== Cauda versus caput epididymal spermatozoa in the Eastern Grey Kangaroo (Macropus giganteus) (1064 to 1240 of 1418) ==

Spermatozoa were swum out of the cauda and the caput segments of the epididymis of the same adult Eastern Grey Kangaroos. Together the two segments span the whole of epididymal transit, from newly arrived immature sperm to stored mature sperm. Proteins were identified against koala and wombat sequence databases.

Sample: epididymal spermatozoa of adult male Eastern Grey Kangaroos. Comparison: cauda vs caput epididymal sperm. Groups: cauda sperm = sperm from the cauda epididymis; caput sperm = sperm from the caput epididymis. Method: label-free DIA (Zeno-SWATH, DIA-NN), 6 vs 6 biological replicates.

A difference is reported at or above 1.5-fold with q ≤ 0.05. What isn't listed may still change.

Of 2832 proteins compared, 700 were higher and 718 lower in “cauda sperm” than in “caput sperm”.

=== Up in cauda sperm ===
Alpha-tubulin N-acetyltransferase 1 (LOC114053621) from Vombatus ursinus: 1.8-fold, 4/4 agree; Sphingosine-1-phosphate lyase 1 (SGPL1) from Vombatus ursinus: 1.8-fold, 3/3 agree; Dynein axonemal heavy chain 3 (LOC114052003) from Vombatus ursinus: 1.8-fold, 2/2 agree; Angel homolog 2 (ANGEL2) from Vombatus ursinus: 1.8-fold, 5/5 agree; Testicular haploid expressed gene protein-like isoform X1 (THEGL) from Phascolarctos cinereus: 1.8-fold, 5/5 agree; Phospholipid-transporting ATPase (ATP8A2) from Phascolarctos cinereus: 1.8-fold, 6/6 agree; Transmembrane protein 11 (TMEM11) from Vombatus ursinus: 1.8-fold, 6/6 agree; Testis-specific serine/threonine-protein kinase 6 (TSSK6) from Vombatus ursinus: 1.8-fold, 6/6 agree; Proteasome subunit beta (LOC114047387) from Vombatus ursinus: 1.8-fold, 6/6 agree; WD repeat-containing protein 64 isoform X2 (WDR64) from Phascolarctos cinereus: 1.8-fold, 4/4 agree; Iron-sulfur cluster assembly enzyme ISCU (ISCU) from Vombatus ursinus: 1.8-fold, 6/6 agree; Enoyl-CoA hydratase, mitochondrial (ECHS1) from Vombatus ursinus: 1.8-fold, 6/6 agree; Electron transfer flavoprotein subunit beta (ETFB) from Vombatus ursinus: 1.8-fold, 6/6 agree; Synaptojanin-1 (SYNJ1) from Vombatus ursinus: 1.8-fold, 3/3 agree; OCIA domain-containing protein 1 (OCIAD1) from Vombatus ursinus: 1.8-fold, 6/6 agree; Protein RRP5 homolog (PDCD11) from Phascolarctos cinereus: 1.8-fold, 5/5 agree; Proteasome subunit beta (PSMB1) from Phascolarctos cinereus: 1.8-fold, 6/6 agree; Cullin-3 (CUL3) from Vombatus ursinus: 1.8-fold, 5/6 agree; Cytochrome c oxidase subunit 7C, mitochondrial (LOC114044655) from Vombatus ursinus: 1.8-fold, 6/6 agree; Propionyl-CoA carboxylase beta chain, mitochondrial (PCCB) from Phascolarctos cinereus: 1.8-fold, 6/6 agree.
Propionyl-CoA carboxylase alpha chain, mitochondrial (PCCA) from Vombatus ursinus: 1.8-fold, 6/6 agree; aldehyde dehydrogenase (NAD(+)) (LOC110223863) from Phascolarctos cinereus: 1.8-fold, 5/6 agree; Cytochrome b5 type A (CYB5A) from Vombatus ursinus: 1.8-fold, 6/6 agree; Phosphodiesterase (PDE1A) from Vombatus ursinus: 1.8-fold, 5/5 agree; Transitional endoplasmic reticulum ATPase (VCP) from Vombatus ursinus: 1.8-fold, 6/6 agree; LOW QUALITY PROTEIN: MYCBP-associated protein (MYCBPAP) from Phascolarctos cinereus: 1.8-fold, 6/6 agree; Protein O-linked-mannose beta-1,4-N-acetylglucosaminyltransferase 2 (LOC114050550) from Vombatus ursinus: 1.8-fold, 6/6 agree; Long-chain specific acyl-CoA dehydrogenase, mitochondrial (ACADL) from Vombatus ursinus: 1.7-fold, 6/6 agree; Aspartyl aminopeptidase (DNPEP) from Vombatus ursinus: 1.7-fold, 6/6 agree; Catechol O-methyltransferase (COMT) from Vombatus ursinus: 1.7-fold, 3/3 agree; Sperm-associated antigen 17 isoform X1 (SPAG17) from Phascolarctos cinereus: 1.7-fold, 5/5 agree; 54 kDa nucleoporin (NUP54) from Vombatus ursinus: 1.7-fold, 6/6 agree; Trifunctional enzyme subunit alpha, mitochondrial (HADHA) from Vombatus ursinus: 1.7-fold, 6/6 agree; Protein-serine/threonine kinase (PDK3) from Vombatus ursinus: 1.7-fold, 6/6 agree; ATP synthase F(0) complex subunit f, mitochondrial (ATP5J2) from Phascolarctos cinereus: 1.7-fold, 6/6 agree; Succinyl-CoA:3-ketoacid-coenzyme A transferase (OXCT1) from Phascolarctos cinereus: 1.7-fold, 6/6 agree; Outer dynein arm docking complex subunit 3 (ODAD3) from Vombatus ursinus: 1.7-fold, 4/4 agree; Cell cycle control protein (TMEM30A) from Phascolarctos cinereus: 1.7-fold, 6/6 agree; PKD/Chitinase domain-containing protein (A0A4X2JVV3) from Vombatus ursinus: 1.7-fold, 3/3 agree; Coiled-coil domain-containing protein 96 (CCDC96) from Phascolarctos cinereus: 1.7-fold, 3/3 agree.
Geranylgeranyl pyrophosphate synthase (LOC114049845) from Vombatus ursinus: 1.7-fold, 6/6 agree; Uncharacterized protein C1orf158-like (LOC110197934) from Phascolarctos cinereus: 1.7-fold, 6/6 agree; Corrinoid adenosyltransferase MMAB (MMAB) from Vombatus ursinus: 1.7-fold, 5/5 agree; Ubiquitin recognition factor in ER-associated degradation protein 1 (UFD1) from Vombatus ursinus: 1.7-fold, 6/6 agree; Protein phosphatase methylesterase 1 (PPME1) from Vombatus ursinus: 1.7-fold, 6/6 agree; phosphatidate phosphatase (LPIN3) from Phascolarctos cinereus: 1.7-fold, 6/6 agree; Persulfide dioxygenase ETHE1, mitochondrial (ETHE1) from Vombatus ursinus: 1.7-fold, 6/6 agree; UV excision repair protein RAD23 (RAD23A) from Vombatus ursinus: 1.7-fold, 6/6 agree; Succinate dehydrogenase [ubiquinone] flavoprotein subunit, mitochondrial (SDHA) from Phascolarctos cinereus: 1.7-fold, 6/6 agree; Cytochrome c oxidase subunit 7A2-like, mitochondrial (LOC114045115) from Vombatus ursinus: 1.7-fold, 6/6 agree; Actin related protein T2 (ACTRT2) from Vombatus ursinus: 1.7-fold, 6/6 agree; Dehydrogenase/reductase SDR family member 7B (DHRS7B) from Phascolarctos cinereus: 1.7-fold, 6/6 agree; [Pyruvate dehydrogenase [acetyl-transferring]]-phosphatase 1, mitochondrial (PDP1) from Vombatus ursinus: 1.7-fold, 6/6 agree; Glucosamine-6-phosphate isomerase (GNPDA1) from Vombatus ursinus: 1.7-fold, 5/6 agree; Sperm microtubule inner protein 1 (SPMIP1) from Vombatus ursinus: 1.7-fold, 4/4 agree; Guanine nucleotide-binding protein subunit alpha (GNAQ) from Phascolarctos cinereus: 1.7-fold, 6/6 agree; Mitochondrial glutathione transporter SLC25A40 (SLC25A40) from Phascolarctos cinereus: 1.7-fold, 6/6 agree; Nucleoside diphosphate kinase (NME2) from Vombatus ursinus: 1.7-fold, 6/6 agree; Proteasome subunit alpha type (PSMA3) from Vombatus ursinus: 1.7-fold, 6/6 agree; Crystallin zeta (CRYZ) from Vombatus ursinus: 1.7-fold, 6/6 agree.
ATP synthase subunit gamma (ATP5C1) from Phascolarctos cinereus: 1.7-fold, 6/6 agree; Syntaxin-3 (STX3) from Phascolarctos cinereus: 1.7-fold, 4/4 agree; Oxysterol-binding protein (OSBP2) from Phascolarctos cinereus: 1.7-fold, 5/5 agree; NADH dehydrogenase [ubiquinone] 1 beta subcomplex subunit 3 (NDUFB3) from Phascolarctos cinereus: 1.7-fold, 6/6 agree; Uncharacterized protein C1orf50 homolog (CUNH1orf50) from Phascolarctos cinereus: 1.7-fold, 6/6 agree; Electron transfer flavoprotein-ubiquinone oxidoreductase (ETFDH) from Vombatus ursinus: 1.7-fold, 6/6 agree; Superoxide dismutase [Cu-Zn] (SOD1) from Vombatus ursinus: 1.7-fold, 6/6 agree; NADH dehydrogenase [ubiquinone] 1 alpha subcomplex subunit 8 (LOC114047089) from Vombatus ursinus: 1.7-fold, 6/6 agree; 2-oxoisovalerate dehydrogenase subunit beta, mitochondrial (BCKDHB) from Vombatus ursinus: 1.7-fold, 6/6 agree; NSFL1 cofactor p47 (NSFL1C) from Phascolarctos cinereus: 1.7-fold, 6/6 agree; NADH dehydrogenase [ubiquinone] 1 alpha subcomplex subunit 10, mitochondrial (LOC114025710) from Vombatus ursinus: 1.7-fold, 6/6 agree; Protein FAM49B isoform X2 (FAM49B) from Phascolarctos cinereus: 1.7-fold, 6/6 agree; Phosphoglycerate mutase (PGAM1) from Phascolarctos cinereus: 1.7-fold, 6/6 agree; NADH dehydrogenase [ubiquinone] iron-sulfur protein 8, mitochondrial (NDUFS8) from Phascolarctos cinereus: 1.7-fold, 6/6 agree; Succinate dehydrogenase [ubiquinone] iron-sulfur subunit, mitochondrial (SDHB) from Vombatus ursinus: 1.7-fold, 6/6 agree; Electron transfer flavoprotein subunit alpha (ETFA) from Phascolarctos cinereus: 1.7-fold, 6/6 agree; glutaminase (GLS) from Phascolarctos cinereus: 1.7-fold, 6/6 agree; Heat shock 70 kDa protein 6 (LOC110209913) from Phascolarctos cinereus: 1.7-fold, 6/6 agree; 15-oxoprostaglandin 13-reductase (PTGR3) from Vombatus ursinus: 1.7-fold, 6/6 agree; S-formylglutathione hydrolase (ESD) from Phascolarctos cinereus: 1.6-fold, 5/6 agree.
Methylmalonate-semialdehyde/malonate-semialdehyde dehydrogenase [acylating], mitochondrial (ALDH6A1) from Phascolarctos cinereus: 1.6-fold, 6/6 agree; 2-oxoisovalerate dehydrogenase subunit alpha (BCKDHA) from Phascolarctos cinereus: 1.6-fold, 6/6 agree; Pyruvate carboxylase (PC) from Phascolarctos cinereus: 1.6-fold, 6/6 agree; Core Histone H2A/H2B/H3 domain-containing protein (LOC114044631) from Vombatus ursinus: 1.6-fold, 3/3 agree; Inosine-5'-monophosphate dehydrogenase (IMPDH2) from Phascolarctos cinereus: 1.6-fold, 4/4 agree; Phosphatidylglycerophosphatase and protein-tyrosine phosphatase 1 (PTPMT1) from Phascolarctos cinereus: 1.6-fold, 5/6 agree; Casein kinase I isoform alpha (CSNK1A1) from Phascolarctos cinereus: 1.6-fold, 6/6 agree; Enkurin isoform X2 (ENKUR) from Phascolarctos cinereus: 1.6-fold, 6/6 agree.

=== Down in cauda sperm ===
Mitochondrial fission 1 protein (FIS1) from Vombatus ursinus: 1.7-fold, 6/6 agree; 40S ribosomal protein S21 (RPS21) from Phascolarctos cinereus: 1.7-fold, 5/6 agree; Fibronectin (FN1) from Phascolarctos cinereus: 1.7-fold, 3/3 agree; Mitochondria-eating protein (SPATA18) from Vombatus ursinus: 1.7-fold, 5/6 agree; Annexin (ANXA1) from Phascolarctos cinereus: 1.7-fold, 5/6 agree; Transmembrane emp24 domain-containing protein 9 isoform X1 (TMED9) from Phascolarctos cinereus: 1.7-fold, 6/6 agree; Serine--tRNA ligase, cytoplasmic (SARS) from Phascolarctos cinereus: 1.7-fold, 6/6 agree; Microtubule-associated protein RP/EB family member 2 (MAPRE2) from Phascolarctos cinereus: 1.7-fold, 6/6 agree; Ectonucleoside triphosphate diphosphohydrolase 2 (ENTPD2) from Vombatus ursinus: 1.7-fold, 5/6 agree; 60S ribosomal protein L26 (RPL26) from Phascolarctos cinereus: 1.7-fold, 5/6 agree; Cleavage and polyadenylation specificity factor subunit 5 (NUDT21) from Phascolarctos cinereus: 1.7-fold, 4/4 agree; Large ribosomal subunit protein uL15 (RPL27A) from Phascolarctos cinereus: 1.7-fold, 5/6 agree; Xaa-Pro dipeptidase (LOC114046951) from Vombatus ursinus: 1.7-fold, 5/5 agree; IST1 homolog (IST1) from Vombatus ursinus: 1.7-fold, 6/6 agree; threonine--tRNA ligase (TARS) from Phascolarctos cinereus: 1.7-fold, 5/5 agree; Synaptotagmin binding cytoplasmic RNA interacting protein (SYNCRIP) from Vombatus ursinus: 1.7-fold, 6/6 agree; Small ribosomal subunit protein uS7 (RPS5) from Vombatus ursinus: 1.7-fold, 5/6 agree; non-specific serine/threonine protein kinase (SLK) from Vombatus ursinus: 1.7-fold, 4/4 agree; EMAP like 1 (EML1) from Vombatus ursinus: 1.7-fold, 6/6 agree; Small nuclear ribonucleoprotein-associated protein (SNRPB) from Vombatus ursinus: 1.7-fold, 4/4 agree; ADP/ATP translocase (SLC25A4) from Vombatus ursinus: 1.7-fold, 5/5 agree.
O-phosphoseryl-tRNA(Sec) selenium transferase (SEPSECS) from Vombatus ursinus: 1.7-fold, 6/6 agree; Leucine-rich PPR motif-containing protein, mitochondrial (LRPPRC) from Phascolarctos cinereus: 1.7-fold, 6/6 agree; Golgi resident protein GCP60 (ACBD3) from Phascolarctos cinereus: 1.7-fold, 6/6 agree; Small ribosomal subunit protein eS1 (RPS3A) from Vombatus ursinus: 1.7-fold, 5/6 agree; Ribosome maturation protein SBDS (SBDS) from Vombatus ursinus: 1.7-fold, 6/6 agree; Transmembrane p24 trafficking protein 10 (TMED10) from Vombatus ursinus: 1.7-fold, 6/6 agree; Eukaryotic translation initiation factor 2A (EIF2A) from Phascolarctos cinereus: 1.7-fold, 5/5 agree; Protein canopy homolog 2 (CNPY2) from Phascolarctos cinereus: 1.7-fold, 5/6 agree; Polypeptide N-acetylgalactosaminyltransferase (GALNT1) from Vombatus ursinus: 1.7-fold, 6/6 agree; General vesicular transport factor p115 (USO1) from Vombatus ursinus: 1.7-fold, 6/6 agree; RuvB-like helicase (RUVBL1) from Vombatus ursinus: 1.7-fold, 6/6 agree; U1 small nuclear ribonucleoprotein 70 kDa (SNRNP70) from Phascolarctos cinereus: 1.7-fold, 4/4 agree; NAD(P)H oxidoreductase RTN4IP1, mitochondrial (RTN4IP1) from Vombatus ursinus: 1.7-fold, 6/6 agree; Heterogeneous nuclear ribonucleoproteins C1/C2 isoform X1 (HNRNPC) from Phascolarctos cinereus: 1.7-fold, 5/6 agree; Eukaryotic translation initiation factor 3 subunit F (EIF3F) from Vombatus ursinus: 1.7-fold, 6/6 agree; Leucine-rich repeat-containing protein 59 (LRRC59) from Vombatus ursinus: 1.7-fold, 6/6 agree; Tropomyosin 1 (TPM1) from Vombatus ursinus: 1.7-fold, 6/6 agree; F-actin-capping protein subunit alpha (CAPZA1) from Phascolarctos cinereus: 1.7-fold, 6/6 agree; Developmentally regulated GTP binding protein 2 (DRG2) from Vombatus ursinus: 1.7-fold, 6/6 agree; Outer dense fiber protein 2 (ODF2) from Vombatus ursinus: 1.7-fold, 6/6 agree; Long-chain-fatty-acid--CoA ligase ACSBG1 (ACSBG1) from Phascolarctos cinereus: 1.7-fold, 6/6 agree.
Ubiquitin-conjugating enzyme E2 variant 2 (UBE2V2) from Phascolarctos cinereus: 1.7-fold, 6/6 agree; protein-synthesizing GTPase (EIF2S3) from Phascolarctos cinereus: 1.7-fold, 6/6 agree; Exocyst complex component Sec8 (EXOC4) from Vombatus ursinus: 1.7-fold, 4/5 agree; Cytoplasmic dynein 1 heavy chain 1 (DYNC1H1) from Vombatus ursinus: 1.7-fold, 6/6 agree; UDP-N-acetylhexosamine pyrophosphorylase (UAP1) from Phascolarctos cinereus: 1.7-fold, 5/6 agree; Non-POU domain-containing octamer-binding protein (NONO) from Vombatus ursinus: 1.7-fold, 5/5 agree; LOW QUALITY PROTEIN: catenin beta-1 (CTNNB1) from Phascolarctos cinereus: 1.7-fold, 6/6 agree; 40S ribosomal protein S7 (RPS7) from Vombatus ursinus: 1.7-fold, 6/6 agree; Scavenger receptor class B member 2 (SCARB2) from Vombatus ursinus: 1.7-fold, 5/6 agree; Pre-mRNA-processing-splicing factor 8 (PRPF8) from Vombatus ursinus: 1.7-fold, 5/5 agree; small monomeric GTPase (SAR1A) from Phascolarctos cinereus: 1.7-fold, 6/6 agree; Protein pelota homolog (PELO) from Vombatus ursinus: 1.7-fold, 4/4 agree; Probable ATP-dependent RNA helicase DDX5 (DDX5) from Phascolarctos cinereus: 1.7-fold, 6/6 agree; ELAV-like protein (ELAVL1) from Vombatus ursinus: 1.6-fold, 5/5 agree; Small ribosomal subunit protein mS29 (DAP3) from Phascolarctos cinereus: 1.6-fold, 3/3 agree; palmitoyl-CoA hydrolase (ACOT7) from Phascolarctos cinereus: 1.6-fold, 6/6 agree; PRKCA-binding protein (PICK1) from Vombatus ursinus: 1.6-fold, 4/4 agree; Heteroous nuclear ribonucleoprotein R (HNRNPR) from Vombatus ursinus: 1.6-fold, 6/6 agree; 40S ribosomal protein S15 (RPS15) from Phascolarctos cinereus: 1.6-fold, 5/6 agree; Sidoreflexin (SFXN1) from Vombatus ursinus: 1.6-fold, 6/6 agree; RNA helicase (DDX39B) from Vombatus ursinus: 1.6-fold, 5/6 agree.
Isoleucine--tRNA ligase, cytoplasmic (IARS1) from Vombatus ursinus: 1.6-fold, 5/5 agree; FACT complex subunit (SUPT16H) from Vombatus ursinus: 1.6-fold, 5/5 agree; Transmembrane p24 trafficking protein 4 (TMED4) from Vombatus ursinus: 1.6-fold, 6/6 agree; Heparin binding growth factor (HDGF) from Vombatus ursinus: 1.6-fold, 5/6 agree; Nck-associated protein 1 (NCKAP1) from Vombatus ursinus: 1.6-fold, 4/4 agree; AP complex subunit sigma (AP1S1) from Phascolarctos cinereus: 1.6-fold, 5/5 agree; Stress-activated protein kinase JNK (MAPK9) from Vombatus ursinus: 1.6-fold, 6/6 agree; L-serine deaminase (LOC110221504) from Phascolarctos cinereus: 1.6-fold, 3/3 agree; Staphylococcal nuclease domain-containing protein (SND1) from Phascolarctos cinereus: 1.6-fold, 5/6 agree; Carboxypeptidase (CTSA) from Vombatus ursinus: 1.6-fold, 5/6 agree; Large ribosomal subunit protein eL21 (RPL21) from Phascolarctos cinereus: 1.6-fold, 5/6 agree; Glypican 4 (GPC4) from Vombatus ursinus: 1.6-fold, 3/3 agree; Nicalin (NCLN) from Vombatus ursinus: 1.6-fold, 6/6 agree; Eukaryotic initiation factor 4A-III (EIF4A3) from Vombatus ursinus: 1.6-fold, 6/6 agree; Claudin (CLDN8) from Phascolarctos cinereus: 1.6-fold, 5/5 agree; Nucleobindin-1 (NUCB1) from Phascolarctos cinereus: 1.6-fold, 5/6 agree; ATP synthase mitochondrial F1 complex assembly factor 2 (ATPAF2) from Vombatus ursinus: 1.6-fold, 6/6 agree; RNA helicase (DDX17) from Vombatus ursinus: 1.6-fold, 4/5 agree; Signal transducer and activator of transcription (LOC110198414) from Phascolarctos cinereus: 1.6-fold, 6/6 agree; Moesin (MSN) from Phascolarctos cinereus: 1.6-fold, 6/6 agree; Adenylyl cyclase-associated protein (CAP1) from Vombatus ursinus: 1.6-fold, 6/6 agree.
Ragulator complex protein LAMTOR3 (LAMTOR3) from Vombatus ursinus: 1.6-fold, 5/5 agree; Myosin-9 (MYH9) from Phascolarctos cinereus: 1.6-fold, 5/5 agree; peptidylprolyl isomerase (FKBP5) from Vombatus ursinus: 1.6-fold, 6/6 agree; Large ribosomal subunit protein uL14 (RPL23) from Vombatus ursinus: 1.6-fold, 6/6 agree; Elongation factor Tu, mitochondrial (TUFM) from Vombatus ursinus: 1.6-fold, 6/6 agree.